**Proteins in nuclei isolated from cultured Entamoeba histolytica HM-1:IMSS trophozoites (1 to 366 of 733)**

Entamoeba histolytica is the protozoan parasite that causes human amoebiasis. Nuclei were isolated from axenically cultured trophozoites of the reference strain HM-1:IMSS, and their proteins were identified by label-free mass spectrometry. The work followed interaction studies of the polyadenylation factor EhCFIm25, whose partners include both gene-expression regulators and energy-metabolism enzymes, which raised the question of which metabolic enzymes sit in the nucleus.

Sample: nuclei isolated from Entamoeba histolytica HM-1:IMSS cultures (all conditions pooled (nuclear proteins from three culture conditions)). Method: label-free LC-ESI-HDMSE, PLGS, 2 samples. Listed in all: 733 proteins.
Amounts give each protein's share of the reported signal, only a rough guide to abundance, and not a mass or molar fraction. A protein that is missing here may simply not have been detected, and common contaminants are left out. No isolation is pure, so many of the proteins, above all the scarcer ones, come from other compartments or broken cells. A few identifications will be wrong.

| symbol | abundance (%) | seen in |
| --- | --- | --- |
| EHI_182900 | 3 | 2/2 |
| EHI_150490 | 2.7 | 2/2 |
| EHI_009530 | 2.6 | 2/2 |
| EHI_142730 | 2.5 | 2/2 |
| EHI_160940 | 2.5 | 2/2 |
| EHI_043640 | 2.4 | 2/2 |
| EHI_024240 | 2.3 | 2/2 |
| EHI_051060 | 2.3 | 2/2 |
| EHI_130700 | 1.9 | 2/2 |
| EHI_110180 | 1.9 | 2/2 |
| EHI_197160 | 1.1 | 2/2 |
| EHI_044970 | 1.1 | 2/2 |
| EHI_145840 | 1 | 2/2 |
| EHI_176140 | 0.94 | 2/2 |
| EHI_050330 | 0.91 | 2/2 |
| EHI_122310 | 0.9 | 2/2 |
| EHI_001420 | 0.89 | 2/2 |
| EHI_114010 | 0.87 | 2/2 |
| EHI_201250 | 0.87 | 2/2 |
| EHI_123390 | 0.86 | 2/2 |
| EHI_178960 | 0.86 | 2/2 |
| EHI_011210 | 0.85 | 2/2 |
| EHI_198760 | 0.84 | 2/2 |
| EHI_045090 | 0.83 | 2/2 |
| EHI_052400 | 0.83 | 2/2 |
| EHI_187020 | 0.79 | 2/2 |
| EHI_102170 | 0.73 | 2/2 |
| EHI_167320 | 0.69 | 2/2 |
| EHI_052860 | 0.68 | 2/2 |
| EHI_188180 | 0.65 | 2/2 |
| EHI_133900 | 0.63 | 2/2 |
| EHI_077500 | 0.62 | 2/2 |
| EHI_056480 | 0.57 | 2/2 |
| EHI_125950 | 0.55 | 2/2 |
| EHI_148050 | 0.53 | 2/2 |
| EHI_012580 | 0.52 | 2/2 |
| EHI_166810 | 0.51 | 2/2 |
| EHI_098570 | 0.51 | 2/2 |
| EHI_084260 | 0.51 | 2/2 |
| EHI_197480 | 0.49 | 2/2 |
| EHI_083620 | 0.49 | 2/2 |
| EHI_138380 | 0.48 | 2/2 |
| EHI_012270 | 0.48 | 2/2 |
| EHI_023110 | 0.48 | 2/2 |
| EHI_042370 | 0.47 | 2/2 |
| EHI_189490 | 0.45 | 2/2 |
| EHI_168340 | 0.45 | 1/2 |
| EHI_164510 | 0.45 | 2/2 |
| EHI_104330 | 0.43 | 2/2 |
| EHI_006980 | 0.4 | 2/2 |
| EHI_071590 | 0.39 | 2/2 |
| EHI_152650 | 0.39 | 2/2 |
| EHI_192440 | 0.39 | 2/2 |
| EHI_113410 | 0.38 | 2/2 |
| EHI_096710 | 0.38 | 2/2 |
| EHI_105210 | 0.37 | 2/2 |
| EHI_061640 | 0.36 | 2/2 |
| EHI_166490 | 0.36 | 2/2 |
| EHI_160980 | 0.35 | 2/2 |
| EHI_167310 | 0.34 | 2/2 |
| EHI_159160 | 0.34 | 2/2 |
| EHI_101240 | 0.34 | 2/2 |
| EHI_030180 | 0.33 | 2/2 |
| EHI_050520 | 0.33 | 2/2 |
| EHI_165350 | 0.32 | 2/2 |
| EHI_189300 | 0.31 | 2/2 |
| EHI_198620 | 0.31 | 2/2 |
| EHI_151810 | 0.3 | 2/2 |
| EHI_070720 | 0.3 | 2/2 |
| EHI_106090 | 0.3 | 2/2 |
| EHI_166800 | 0.29 | 2/2 |
| EHI_148890 | 0.29 | 2/2 |
| EHI_175050 | 0.29 | 2/2 |
| EHI_111720 | 0.29 | 2/2 |
| EHI_030750 | 0.29 | 2/2 |
| EHI_167300 | 0.28 | 2/2 |
| EHI_014410 | 0.28 | 2/2 |
| EHI_178340 | 0.28 | 2/2 |
| EHI_014030 | 0.28 | 2/2 |
| EHI_082800 | 0.28 | 2/2 |
| EHI_177620 | 0.28 | 2/2 |
| EHI_073460 | 0.28 | 2/2 |
| EHI_144080 | 0.28 | 2/2 |
| EHI_038160 | 0.27 | 2/2 |
| EHI_049620 | 0.27 | 2/2 |
| EHI_104630 | 0.27 | 2/2 |
| EHI_166920 | 0.27 | 2/2 |
| EHI_016130 | 0.26 | 2/2 |
| EHI_004490 | 0.26 | 2/2 |
| EHI_155160 | 0.26 | 2/2 |
| EHI_009870 | 0.26 | 2/2 |
| EHI_098360 | 0.26 | 2/2 |
| EHI_005150 | 0.25 | 2/2 |
| EHI_185420 | 0.25 | 2/2 |
| EHI_092080 | 0.25 | 2/2 |
| EHI_050940 | 0.25 | 2/2 |
| EHI_053190 | 0.25 | 2/2 |
| EHI_192470 | 0.24 | 2/2 |
| EHI_096830 | 0.24 | 2/2 |
| EHI_169470 | 0.24 | 2/2 |
| EHI_201510 | 0.24 | 2/2 |
| EHI_086510 | 0.23 | 2/2 |
| EHI_029350 | 0.23 | 2/2 |
| EHI_026590 | 0.23 | 2/2 |
| EHI_132540 | 0.22 | 2/2 |
| EHI_065330 | 0.22 | 2/2 |
| EHI_148560 | 0.22 | 2/2 |
| EHI_178470 | 0.22 | 2/2 |
| EHI_185280 | 0.22 | 2/2 |
| EHI_196940 | 0.22 | 2/2 |
| EHI_199000 | 0.22 | 2/2 |
| EHI_129750 | 0.22 | 2/2 |
| EHI_140720 | 0.21 | 2/2 |
| EHI_189930 | 0.21 | 2/2 |
| EHI_081410 | 0.21 | 2/2 |
| EHI_179080 | 0.21 | 2/2 |
| EHI_130260 | 0.21 | 2/2 |
| EHI_104390 | 0.2 | 2/2 |
| EHI_177660 | 0.2 | 2/2 |
| EHI_035800 | 0.2 | 2/2 |
| EHI_161200 | 0.2 | 2/2 |
| EHI_186840 | 0.2 | 2/2 |
| EHI_181250 | 0.19 | 2/2 |
| EHI_147220 | 0.19 | 2/2 |
| EHI_197840 | 0.19 | 2/2 |
| EHI_055400 | 0.19 | 2/2 |
| EHI_107050 | 0.19 | 2/2 |
| EHI_124880 | 0.19 | 2/2 |
| EHI_178570 | 0.18 | 2/2 |
| EHI_183510 | 0.18 | 2/2 |
| EHI_199590 | 0.18 | 2/2 |
| EHI_199660 | 0.18 | 2/2 |
| EHI_060740 | 0.18 | 2/2 |
| EHI_023360 | 0.17 | 2/2 |
| EHI_010020 | 0.17 | 2/2 |
| EHI_015390 | 0.17 | 2/2 |
| EHI_182670 | 0.17 | 2/2 |
| EHI_065490 | 0.16 | 2/2 |
| EHI_165270 | 0.16 | 2/2 |
| EHI_136160 | 0.16 | 2/2 |
| EHI_152340 | 0.16 | 2/2 |
| EHI_021360 | 0.16 | 2/2 |
| EHI_110810 | 0.15 | 2/2 |
| EHI_105060 | 0.15 | 2/2 |
| EHI_136150 | 0.15 | 2/2 |
| EHI_161070 | 0.15 | 2/2 |
| EHI_177300 | 0.15 | 2/2 |
| EHI_050550 | 0.15 | 2/2 |
| EHI_098280 | 0.15 | 2/2 |
| EHI_017690 | 0.15 | 1/2 |
| EHI_110400 | 0.15 | 2/2 |
| EHI_138770 | 0.15 | 2/2 |
| EHI_141330 | 0.15 | 2/2 |
| EHI_052610 | 0.14 | 2/2 |
| EHI_132530 | 0.14 | 2/2 |
| EHI_186480 | 0.14 | 2/2 |
| EHI_045000 | 0.14 | 2/2 |
| EHI_102270 | 0.14 | 2/2 |
| EHI_108130 | 0.14 | 2/2 |
| EHI_023270 | 0.14 | 1/2 |
| EHI_094120 | 0.14 | 2/2 |
| EHI_168240 | 0.13 | 2/2 |
| EHI_042920 | 0.13 | 2/2 |
| EHI_085720 | 0.13 | 2/2 |
| EHI_129000 | 0.13 | 2/2 |
| EHI_000730 | 0.13 | 1/2 |
| EHI_083250 | 0.13 | 2/2 |
| EHI_126920 | 0.13 | 2/2 |
| EHI_024230 | 0.13 | 2/2 |
| EHI_148850 | 0.13 | 2/2 |
| EHI_186830 | 0.13 | 2/2 |
| EHI_201710 | 0.13 | 2/2 |
| EHI_179980 | 0.13 | 2/2 |
| EHI_160930 | 0.12 | 2/2 |
| EHI_022860 | 0.12 | 1/2 |
| EHI_091530 | 0.12 | 2/2 |
| EHI_088020 | 0.12 | 2/2 |
| EHI_147570 | 0.12 | 2/2 |
| EHI_090400 | 0.12 | 2/2 |
| EHI_043240 | 0.12 | 2/2 |
| EHI_012220 | 0.12 | 1/2 |
| EHI_033710 | 0.12 | 2/2 |
| EHI_174130 | 0.12 | 2/2 |
| EHI_006810 | 0.12 | 2/2 |
| EHI_098800 | 0.12 | 2/2 |
| EHI_028880 | 0.12 | 2/2 |
| EHI_136600 | 0.12 | 2/2 |
| EHI_001170 | 0.12 | 2/2 |
| EHI_080740 | 0.12 | 2/2 |
| EHI_146140 | 0.11 | 2/2 |
| EHI_050130 | 0.11 | 2/2 |
| EHI_184470 | 0.11 | 2/2 |
| EHI_185580 | 0.11 | 2/2 |
| EHI_198930 | 0.11 | 2/2 |
| EHI_076780 | 0.11 | 1/2 |
| EHI_023630 | 0.11 | 1/2 |
| EHI_140740 | 0.11 | 2/2 |
| EHI_010570 | 0.11 | 2/2 |
| EHI_174180 | 0.11 | 2/2 |
| EHI_066770 | 0.11 | 2/2 |
| EHI_143650 | 0.11 | 2/2 |
| EHI_004550 | 0.11 | 2/2 |
| EHI_125840 | 0.11 | 1/2 |
| EHI_124560 | 0.1 | 2/2 |
| EHI_008210 | 0.1 | 2/2 |
| EHI_098290 | 0.1 | 2/2 |
| EHI_131090 | 0.1 | 1/2 |
| EHI_119950 | 0.1 | 2/2 |
| EHI_035690 | 0.1 | 2/2 |
| EHI_135430 | 0.1 | 2/2 |
| EHI_003940 | 0.098 | 2/2 |
| EHI_015440 | 0.098 | 2/2 |
| EHI_094060 | 0.098 | 2/2 |
| EHI_072850 | 0.097 | 2/2 |
| EHI_154330 | 0.097 | 1/2 |
| EHI_127030 | 0.097 | 2/2 |
| EHI_167060 | 0.096 | 2/2 |
| EHI_142720 | 0.096 | 2/2 |
| EHI_164890 | 0.096 | 2/2 |
| EHI_140640 | 0.095 | 2/2 |
| EHI_033250 | 0.095 | 2/2 |
| EHI_030170 | 0.095 | 2/2 |
| EHI_148790 | 0.094 | 2/2 |
| EHI_073470 | 0.092 | 1/2 |
| EHI_125300 | 0.092 | 2/2 |
| EHI_027800 | 0.091 | 2/2 |
| EHI_130960 | 0.09 | 2/2 |
| EHI_170330 | 0.09 | 1/2 |
| EHI_098560 | 0.09 | 2/2 |
| EHI_111050 | 0.089 | 2/2 |
| EHI_199130 | 0.089 | 2/2 |
| EHI_033740 | 0.088 | 2/2 |
| EHI_050280 | 0.088 | 2/2 |
| EHI_049940 | 0.088 | 1/2 |
| EHI_199690 | 0.087 | 2/2 |
| EHI_163480 | 0.087 | 2/2 |
| EHI_040400 | 0.086 | 2/2 |
| EHI_159620 | 0.086 | 2/2 |
| EHI_068660 | 0.086 | 2/2 |
| EHI_029020 | 0.085 | 2/2 |
| EHI_015300 | 0.084 | 2/2 |
| EHI_140350 | 0.084 | 2/2 |
| EHI_120640 | 0.083 | 1/2 |
| EHI_106360 | 0.083 | 1/2 |
| EHI_142190 | 0.083 | 2/2 |
| EHI_094030 | 0.082 | 2/2 |
| EHI_044370 | 0.082 | 2/2 |
| EHI_125650 | 0.081 | 1/2 |
| EHI_076870 | 0.081 | 2/2 |
| EHI_118160 | 0.081 | 2/2 |
| EHI_136220 | 0.08 | 2/2 |
| EHI_134810 | 0.079 | 2/2 |
| EHI_052780 | 0.078 | 2/2 |
| EHI_094100 | 0.078 | 2/2 |
| EHI_010750 | 0.078 | 1/2 |
| EHI_121780 | 0.077 | 2/2 |
| EHI_103430 | 0.076 | 2/2 |
| EHI_167480 | 0.074 | 1/2 |
| EHI_104560 | 0.074 | 2/2 |
| EHI_080260 | 0.074 | 2/2 |
| EHI_137870 | 0.073 | 1/2 |
| EHI_126110 | 0.073 | 1/2 |
| EHI_044590 | 0.073 | 1/2 |
| EHI_200850 | 0.073 | 1/2 |
| EHI_006860 | 0.073 | 2/2 |
| EHI_019600 | 0.073 | 1/2 |
| EHI_174190 | 0.072 | 1/2 |
| EHI_109920 | 0.072 | 2/2 |
| EHI_008380 | 0.072 | 1/2 |
| EHI_065270 | 0.072 | 2/2 |
| EHI_183400 | 0.072 | 2/2 |
| EHI_193350 | 0.072 | 2/2 |
| EHI_057850 | 0.071 | 2/2 |
| EHI_155440 | 0.071 | 2/2 |
| EHI_137720 | 0.071 | 1/2 |
| EHI_110720 | 0.071 | 2/2 |
| EHI_170420 | 0.07 | 2/2 |
| EHI_163260 | 0.07 | 2/2 |
| EHI_092640 | 0.07 | 2/2 |
| EHI_200080 | 0.069 | 2/2 |
| EHI_118750 | 0.069 | 1/2 |
| EHI_062790 | 0.068 | 1/2 |
| EHI_006670 | 0.067 | 2/2 |
| EHI_024110 | 0.067 | 2/2 |
| EHI_091250 | 0.066 | 2/2 |
| EHI_097620 | 0.065 | 1/2 |
| EHI_174910 | 0.065 | 2/2 |
| EHI_086690 | 0.065 | 2/2 |
| EHI_042250 | 0.065 | 2/2 |
| EHI_106260 | 0.064 | 1/2 |
| EHI_093900 | 0.064 | 2/2 |
| EHI_014170 | 0.064 | 1/2 |
| EHI_024640 | 0.063 | 2/2 |
| EHI_198330 | 0.063 | 1/2 |
| EHI_081430 | 0.062 | 2/2 |
| EHI_136380 | 0.062 | 2/2 |
| EHI_186350 | 0.061 | 2/2 |
| EHI_112990 | 0.061 | 2/2 |
| EHI_118780 | 0.06 | 2/2 |
| EHI_001100 | 0.06 | 1/2 |
| EHI_012480 | 0.06 | 2/2 |
| EHI_004350 | 0.06 | 1/2 |
| EHI_153370 | 0.059 | 1/2 |
| EHI_054180 | 0.059 | 1/2 |
| EHI_120360 | 0.058 | 2/2 |
| EHI_058090 | 0.058 | 2/2 |
| EHI_110120 | 0.058 | 2/2 |
| EHI_060430 | 0.058 | 1/2 |
| EHI_160900 | 0.058 | 1/2 |
| EHI_047810 | 0.057 | 2/2 |
| EHI_055640 | 0.057 | 1/2 |
| EHI_154290 | 0.057 | 1/2 |
| EHI_172960 | 0.056 | 2/2 |
| EHI_000440 | 0.056 | 1/2 |
| EHI_148470 | 0.056 | 1/2 |
| EHI_177870 | 0.056 | 2/2 |
| EHI_049690 | 0.056 | 2/2 |
| EHI_012330 | 0.055 | 1/2 |
| EHI_039190 | 0.054 | 2/2 |
| EHI_048580 | 0.054 | 1/2 |
| EHI_143800 | 0.054 | 1/2 |
| EHI_002160 | 0.054 | 2/2 |
| EHI_048740 | 0.054 | 2/2 |
| EHI_043010 | 0.054 | 2/2 |
| EHI_048540 | 0.053 | 1/2 |
| EHI_151600 | 0.053 | 2/2 |
| EHI_178120 | 0.053 | 1/2 |
| EHI_178580 | 0.053 | 2/2 |
| EHI_183900 | 0.052 | 1/2 |
| EHI_016380 | 0.052 | 2/2 |
| EHI_023300 | 0.051 | 1/2 |
| EHI_001400 | 0.051 | 2/2 |
| EHI_023500 | 0.05 | 1/2 |
| EHI_187770 | 0.05 | 1/2 |
| EHI_152660 | 0.049 | 2/2 |
| EHI_131190 | 0.049 | 2/2 |
| EHI_178980 | 0.049 | 1/2 |
| EHI_183480 | 0.049 | 2/2 |
| EHI_030820 | 0.049 | 2/2 |
| EHI_003930 | 0.048 | 2/2 |
| EHI_083590 | 0.048 | 2/2 |
| EHI_011410 | 0.048 | 2/2 |
| EHI_192050 | 0.048 | 2/2 |
| EHI_004370 | 0.048 | 2/2 |
| EHI_159880 | 0.046 | 1/2 |
| EHI_160990 | 0.046 | 2/2 |
| EHI_092390 | 0.046 | 2/2 |
| EHI_157010 | 0.046 | 2/2 |
| EHI_122410 | 0.046 | 1/2 |
| EHI_135790 | 0.046 | 2/2 |
| EHI_126080 | 0.046 | 2/2 |
| EHI_148190 | 0.045 | 1/2 |
| EHI_176850 | 0.045 | 1/2 |
| EHI_130660 | 0.045 | 1/2 |
| EHI_168270 | 0.045 | 1/2 |
| EHI_126950 | 0.045 | 1/2 |
| EHI_091570 | 0.044 | 2/2 |
| EHI_155220 | 0.044 | 2/2 |
| EHI_001290 | 0.044 | 1/2 |
| EHI_164440 | 0.044 | 2/2 |
| EHI_164430 | 0.044 | 2/2 |
| EHI_135420 | 0.044 | 1/2 |
| EHI_202460 | 0.044 | 2/2 |
| EHI_160740 | 0.044 | 2/2 |
| EHI_025230 | 0.044 | 2/2 |
| EHI_121800 | 0.043 | 2/2 |

This is a nuclear-enriched preparation, not a pure compartment. The study itself reports typically cytoplasmic proteins, including metabolic enzymes, in this fraction, so some entries may be carried over from the cytoplasm rather than resident in the nucleus. Values are each protein's share of the total measured intensity, not absolute amounts.